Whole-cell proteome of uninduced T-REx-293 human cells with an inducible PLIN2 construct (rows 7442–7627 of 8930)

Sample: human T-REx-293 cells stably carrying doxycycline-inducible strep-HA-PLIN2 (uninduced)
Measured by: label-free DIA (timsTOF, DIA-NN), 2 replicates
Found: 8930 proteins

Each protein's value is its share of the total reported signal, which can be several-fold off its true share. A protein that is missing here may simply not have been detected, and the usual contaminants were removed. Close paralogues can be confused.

LYR motif-containing protein 1 (LYRM1) [O43325]: 9.6 ppm; Kelch-like protein 21 (KLHL21) [Q9UJP4]: 9.6 ppm; RAB6-interacting golgin (GORAB) [Q5T7V8]: 9.6 ppm; Transcription cofactor vestigial-like protein 4 (VGLL4) [Q14135]: 9.6 ppm; TNF receptor-associated factor 5 (TRAF5) [O00463]: 9.6 ppm; USP6 N-terminal-like protein (USP6NL) [Q92738]: 9.6 ppm; Anosmin-1 (ANOS1) [P23352]: 9.6 ppm; C-type mannose receptor 2 (MRC2) [Q9UBG0]: 9.6 ppm; DNA (cytosine-5)-methyltransferase 3B (DNMT3B) [Q9UBC3]: 9.6 ppm; Chromodomain-helicase-DNA-binding protein 9 (CHD9) [Q3L8U1]: 9.6 ppm; Membrane-associated guanylate kinase, WW and PDZ domain-containing protein 3 (MAGI3) [Q5TCQ9]: 9.6 ppm; Zinc finger and SCAN domain-containing protein 26 (ZSCAN26) [Q16670]: 9.6 ppm; Low-density lipoprotein receptor-related protein 6 (LRP6) [O75581]: 9.6 ppm; Probable E3 ubiquitin-protein ligase HERC3 (HERC3) [Q15034]: 9.6 ppm; Syntabulin (SYBU) [Q9NX95]: 9.6 ppm; Mitogen-activated protein kinase kinase kinase 6 (MAP3K6) [O95382]: 9.6 ppm; Single-stranded DNA-binding protein 3 (SSBP3) [Q9BWW4]: 9.6 ppm; Major facilitator superfamily domain-containing protein 9 (MFSD9) [Q8NBP5]: 9.6 ppm; Cyclic GMP-AMP phosphodiesterase SMPDL3A (SMPDL3A) [Q92484]: 9.6 ppm; TBC1 domain family member 20 (TBC1D20) [Q96BZ9]: 9.6 ppm; Mediator of RNA polymerase II transcription subunit 7 (MED7) [O43513]: 9.5 ppm; Protein chibby homolog 1 (CBY1) [Q9Y3M2]: 9.5 ppm; Zinc finger protein 7 (ZNF7) [P17097]: 9.5 ppm; Intraflagellar transport protein 80 homolog (IFT80) [Q9P2H3]: 9.5 ppm.
Neuropilin and tolloid-like protein 2 (NETO2) [Q8NC67]: 9.5 ppm; Bifunctional heparan sulfate N-deacetylase/N-sulfotransferase 1 (NDST1) [P52848]: 9.5 ppm; Laminin subunit alpha-5 (LAMA5) [O15230]: 9.5 ppm; Stomatin-like protein 1 (STOML1) [Q9UBI4]: 9.5 ppm; Zinc finger protein 606 (ZNF606) [Q8WXB4]: 9.5 ppm; Regulatory factor X-associated protein (RFXAP) [O00287]: 9.5 ppm; PH domain leucine-rich repeat-containing protein phosphatase 2 (PHLPP2) [Q6ZVD8]: 9.5 ppm; Protein kinase C zeta type (PRKCZ) [Q05513]: 9.5 ppm; Zinc finger protein 616 (ZNF616) [Q08AN1]: 9.5 ppm; Cancer/testis antigen 55 (CT55) [Q8WUE5]: 9.5 ppm; Epsilon-sarcoglycan (SGCE) [O43556]: 9.5 ppm; Glutaredoxin-1 (GLRX) [P35754]: 9.5 ppm; Phosphatidylinositol 4,5-bisphosphate 3-kinase catalytic subunit alpha isoform (PIK3CA) [P42336]: 9.5 ppm; Prickle planar cell polarity protein 3 (PRICKLE3) [O43900]: 9.5 ppm; HLA class I histocompatibility antigen, alpha chain E (HLA-E) [P13747]: 9.5 ppm; Transmembrane protein 177 (TMEM177) [Q53S58]: 9.5 ppm; Centrosomal protein of 112 kDa (CEP112) [Q8N8E3]: 9.5 ppm; Sorting nexin-13 (SNX13) [Q9Y5W8]: 9.4 ppm; DnaJ homolog subfamily C member 14 (DNAJC14) [Q6Y2X3]: 9.4 ppm; Ubiquitin carboxyl-terminal hydrolase 30 (USP30) [Q70CQ3]: 9.4 ppm; KATNB1-like protein 1 (KATNBL1) [Q9H079]: 9.4 ppm; Protoheme IX farnesyltransferase, mitochondrial (COX10) [Q12887]: 9.4 ppm; CB1 cannabinoid receptor-interacting protein 1 (CNRIP1) [Q96F85]: 9.4 ppm; Mitochondrial intermembrane space import and assembly protein 40 (CHCHD4) [Q8N4Q1]: 9.4 ppm.
Receptor-binding cancer antigen expressed on SiSo cells (EBAG9) [O00559]: 9.4 ppm; Pygopus homolog 2 (PYGO2) [Q9BRQ0]: 9.4 ppm; Ectodysplasin-A receptor-associated adapter protein (EDARADD) [Q8WWZ3]: 9.4 ppm; Synaptotagmin-like protein 5 (SYTL5) [Q8TDW5]: 9.4 ppm; Nuclear receptor coactivator 1 (NCOA1) [Q15788]: 9.4 ppm; E3 ubiquitin-protein ligase RNFT1 (RNFT1) [Q5M7Z0]: 9.4 ppm; Carbohydrate sulfotransferase 11 (CHST11) [Q9NPF2]: 9.4 ppm; 2,4-dienoyl-CoA reductase [(3E)-enoyl-CoA-producing], mitochondrial (DECR1) [Q16698]: 9.4 ppm; Tissue-type plasminogen activator (PLAT) [P00750]: 9.4 ppm; Procathepsin L (CTSL) [P07711]: 9.4 ppm; Zinc phosphodiesterase ELAC protein 1 (ELAC1) [Q9H777]: 9.4 ppm; Transcription factor TFIIIB component B'' homolog (BDP1) [A6H8Y1]: 9.4 ppm; Myoferlin (MYOF) [Q9NZM1]: 9.4 ppm; Centrosomal protein CEP57L1 (CEP57L1) [Q8IYX8]: 9.4 ppm; PHD finger protein 20 (PHF20) [Q9BVI0]: 9.4 ppm; Golgin-45 (BLZF1) [Q9H2G9]: 9.3 ppm; Cysteine protease ATG4C (ATG4C) [Q96DT6]: 9.3 ppm; EF-hand calcium-binding domain-containing protein 5 (EFCAB5) [A4FU69]: 9.3 ppm; Hsp90 co-chaperone Cdc37-like 1 (CDC37L1) [Q7L3B6]: 9.3 ppm; Protein-L-isoaspartate O-methyltransferase domain-containing protein 2 (PCMTD2) [Q9NV79]: 9.3 ppm; Mid1-interacting protein 1 (MID1IP1) [Q9NPA3]: 9.3 ppm; Zinc finger and BTB domain-containing protein 18 (ZBTB18) [Q99592]: 9.3 ppm; Tubulin polymerization-promoting protein (TPPP) [O94811]: 9.3 ppm; Glutamate receptor ionotropic, kainate 1 (GRIK1) [P39086]: 9.3 ppm.
Protein BRICK1 (BRK1) [Q8WUW1]: 9.3 ppm; Pantothenate kinase 1 (PANK1) [Q8TE04]: 9.3 ppm; Methionine aminopeptidase 1D, mitochondrial (METAP1D) [Q6UB28]: 9.3 ppm; Centrosomal protein of 89 kDa (CEP89) [Q96ST8]: 9.3 ppm; Diacylglycerol O-acyltransferase 1 (DGAT1) [O75907]: 9.3 ppm; Zinc finger protein 780A (ZNF780A) [O75290]: 9.3 ppm; Mitotic-spindle organizing protein 2A (MZT2A) [Q6P582]: 9.3 ppm; Versican core protein (VCAN) [P13611]: 9.3 ppm; Transcription factor COE3 (EBF3) [Q9H4W6]: 9.3 ppm; Peroxisome biogenesis factor 10 (PEX10) [O60683]: 9.3 ppm; UPF0606 protein KIAA1549 (KIAA1549) [Q9HCM3]: 9.3 ppm; Mitochondrial nicotinamide adenine dinucleotide transporter SLC25A51 (SLC25A51) [Q9H1U9]: 9.3 ppm; HLA class II histocompatibility antigen, DRB1 beta chain (HLA-DRB1) [P01911]: 9.3 ppm; Unconventional myosin-Vb (MYO5B) [Q9ULV0]: 9.3 ppm; Metalloproteinase inhibitor 3 (TIMP3) [P35625]: 9.3 ppm; Beta-enolase (ENO3) [P13929]: 9.3 ppm; Myocyte-specific enhancer factor 2D (MEF2D) [Q14814]: 9.3 ppm; snRNA-activating protein complex subunit 1 (SNAPC1) [Q16533]: 9.3 ppm; Transforming growth factor-beta receptor-associated protein 1 (TGFBRAP1) [Q8WUH2]: 9.3 ppm; T-box transcription factor TBX18 (TBX18) [O95935]: 9.3 ppm; Protein mono-ADP-ribosyltransferase PARP12 (PARP12) [Q9H0J9]: 9.3 ppm; Roundabout homolog 2 (ROBO2) [Q9HCK4]: 9.2 ppm; Transcription regulator protein BACH2 (BACH2) [Q9BYV9]: 9.2 ppm; Teashirt homolog 3 (TSHZ3) [Q63HK5]: 9.2 ppm.
Glucose-fructose oxidoreductase domain-containing protein 2 (GFOD2) [Q3B7J2]: 9.2 ppm; Centrosomal protein of 44 kDa (CEP44) [Q9C0F1]: 9.2 ppm; Ras-related protein R-Ras (RRAS) [P10301]: 9.2 ppm; Zinc finger and BTB domain-containing protein 40 (ZBTB40) [Q9NUA8]: 9.2 ppm; Nuclear factor 1 X-type (NFIX) [Q14938]: 9.2 ppm; NBPF family member NBPF3 (NBPF3) [Q9H094]: 9.2 ppm; Tubulin delta chain (TUBD1) [Q9UJT1]: 9.2 ppm; Band 4.1-like protein 1 (EPB41L1) [Q9H4G0]: 9.2 ppm; Cell cycle checkpoint protein RAD17 (RAD17) [O75943]: 9.2 ppm; Rab-like protein 2A (RABL2A/RABL2B) [Q9UBK7]: 9.2 ppm; Carboxy-terminal domain RNA polymerase II polypeptide A small phosphatase 2 (CTDSP2) [O14595]: 9.2 ppm; AN1-type zinc finger protein 5 (ZFAND5) [O76080]: 9.2 ppm; Putative glycosyltransferase ALG1L2 (ALG1L2) [C9J202]: 9.2 ppm; Tigger transposable element-derived protein 5 (TIGD5) [Q53EQ6]: 9.2 ppm; STEAP1 protein (STEAP1) [Q9UHE8]: 9.2 ppm; Protein EOLA1 (EOLA1/EOLA2) [Q8TE69]: 9.1 ppm; Carboxy-terminal domain RNA polymerase II polypeptide A small phosphatase 1 (CTDSP1) [Q9GZU7]: 9.1 ppm; Zinc finger protein 607 (ZNF607) [Q96SK3]: 9.1 ppm; Pleckstrin homology domain-containing family A member 6 (PLEKHA6) [Q9Y2H5]: 9.1 ppm; Galactocerebrosidase (GALC) [P54803]: 9.1 ppm; Epididymis-specific alpha-mannosidase (MAN2B2) [Q9Y2E5]: 9.1 ppm; Perilipin-5 (PLIN5) [Q00G26]: 9.1 ppm; Probable bifunctional dTTP/UTP pyrophosphatase/methyltransferase protein (ASMTL) [O95671]: 9.1 ppm; Transforming growth factor beta-1-induced transcript 1 protein (TGFB1I1) [O43294]: 9.1 ppm.
Heparan-sulfate 6-O-sulfotransferase 2 (HS6ST2) [Q96MM7]: 9.1 ppm; Tumor suppressor candidate 2 (TUSC2) [O75896]: 9.1 ppm; Bombesin receptor-activated protein C6orf89 (C6orf89) [Q6UWU4]: 9.1 ppm; Oxysterol-binding protein-related protein 5 (OSBPL5) [Q9H0X9]: 9.1 ppm; NEDD4-binding protein 2 (N4BP2) [Q86UW6]: 9.1 ppm; Metallo-beta-lactamase domain-containing protein 1 (MBLAC1) [A4D2B0]: 9.1 ppm; cGMP-specific 3',5'-cyclic phosphodiesterase (PDE5A) [O76074]: 9.1 ppm; Intraflagellar transport protein 70A (IFT70A/IFT70B) [Q86WT1]: 9.1 ppm; Bromodomain and WD repeat-containing protein 3 (BRWD3) [Q6RI45]: 9.1 ppm; Ankyrin repeat domain-containing protein 49 (ANKRD49) [Q8WVL7]: 9.1 ppm; Sorting nexin-19 (SNX19) [Q92543]: 9.1 ppm; Cyclin-dependent kinase 17 (CDK17) [Q00537]: 9.1 ppm; Guanine nucleotide exchange factor C9orf72 (C9orf72) [Q96LT7]: 9.1 ppm; Neuropilin-2 (NRP2) [O60462]: 9.1 ppm; Inactive tyrosine-protein kinase PEAK1 (PEAK1) [Q9H792]: 9.1 ppm; GON-4-like protein (GON4L) [Q3T8J9]: 9.1 ppm; Leukemia inhibitory factor receptor (LIFR) [P42702]: 9.1 ppm; Leucine-rich repeats and immunoglobulin-like domains protein 2 (LRIG2) [O94898]: 9.1 ppm; Carboxylesterase 3 (CES3) [Q6UWW8]: 9.1 ppm; Paired mesoderm homeobox protein 1 (PRRX1) [P54821]: 9 ppm; Alsin (ALS2) [Q96Q42]: 9 ppm; WD repeat-containing protein 19 (WDR19) [Q8NEZ3]: 9 ppm; Desumoylating isopeptidase 1 (DESI1) [Q6ICB0]: 9 ppm; SH3 domain-containing protein 19 (SH3D19) [Q5HYK7]: 9 ppm.
Mucolipin-2 (MCOLN2) [Q8IZK6]: 9 ppm; Beta-soluble NSF attachment protein (NAPB) [Q9H115]: 9 ppm; Kelch-like protein 18 (KLHL18) [O94889]: 9 ppm; Homeobox protein Hox-D11 (HOXD11) [P31277]: 9 ppm; Zinc finger protein 670 (ZNF670) [Q9BS34]: 9 ppm; Protein phosphatase 1 regulatory subunit 3E (PPP1R3E) [Q9H7J1]: 9 ppm; Zinc finger protein 655 (ZNF655) [Q8N720]: 9 ppm; Biotinidase (BTD) [P43251]: 9 ppm; RNA pseudouridylate synthase domain-containing protein 1 (RPUSD1) [Q9UJJ7]: 9 ppm; Diacylglycerol kinase zeta (DGKZ) [Q13574]: 9 ppm; Regulating synaptic membrane exocytosis protein 4 (RIMS4) [Q9H426]: 9 ppm; Bifunctional peptidase and arginyl-hydroxylase JMJD5 (KDM8) [Q8N371]: 9 ppm; Serine/threonine-protein kinase/endoribonuclease IRE1 (ERN1) [O75460]: 9 ppm; AP-1 complex subunit sigma-3 (AP1S3) [Q96PC3]: 9 ppm; Zinc finger protein 518B (ZNF518B) [Q9C0D4]: 9 ppm; Tectonin beta-propeller repeat-containing protein 2 (TECPR2) [O15040]: 9 ppm; BTB/POZ domain-containing protein 10 (BTBD10) [Q9BSF8]: 9 ppm; Ras-related protein Rab-39B (RAB39B) [Q96DA2]: 9 ppm; Integral membrane protein DGCR2/IDD (DGCR2) [P98153]: 9 ppm; BCL2/adenovirus E1B 19 kDa protein-interacting protein 3-like (BNIP3L) [O60238]: 9 ppm; Sp110 nuclear body protein (SP110) [Q9HB58]: 9 ppm; CD302 antigen (CD302) [Q8IX05]: 9 ppm; Ankyrin repeat domain-containing protein 40 (ANKRD40) [Q6AI12]: 8.9 ppm; AP-5 complex subunit beta-1 (AP5B1) [Q2VPB7]: 8.9 ppm.
Homeobox protein DLX-6 (DLX6) [P56179]: 8.9 ppm; Zinc transporter ZIP3 (SLC39A3) [Q9BRY0]: 8.9 ppm; Immunoglobulin-like domain-containing receptor 2 (ILDR2) [Q71H61]: 8.9 ppm; Rieske domain-containing protein (RFESD) [Q8TAC1]: 8.9 ppm; Myelin protein zero-like protein 2 (MPZL2) [O60487]: 8.9 ppm; ETS translocation variant 3 (ETV3) [P41162]: 8.9 ppm; Histone-lysine N-methyltransferase MECOM (MECOM) [Q03112]: 8.9 ppm; Partner and localizer of BRCA2 (PALB2) [Q86YC2]: 8.9 ppm; Beclin 1-associated autophagy-related key regulator (ATG14) [Q6ZNE5]: 8.9 ppm; 1-phosphatidylinositol 4,5-bisphosphate phosphodiesterase delta-3 (PLCD3) [Q8N3E9]: 8.9 ppm; [F-actin]-monooxygenase MICAL1 (MICAL1) [Q8TDZ2]: 8.9 ppm; Ras-related protein Rab-32 (RAB32) [Q13637]: 8.9 ppm; Beta-1,3-N-acetylglucosaminyltransferase radical fringe (RFNG) [Q9Y644]: 8.9 ppm; Galactose-1-phosphate uridylyltransferase (GALT) [P07902]: 8.9 ppm; Actin filament-associated protein 1 (AFAP1) [Q8N556]: 8.9 ppm; Trafficking protein particle complex subunit 14 (TRAPPC14) [Q8WVR3]: 8.9 ppm; Alpha-1,3-mannosyl-glycoprotein 4-beta-N-acetylglucosaminyltransferase A (MGAT4A) [Q9UM21]: 8.8 ppm; WASH complex subunit 2C (WASHC2C) [Q9Y4E1]: 8.8 ppm.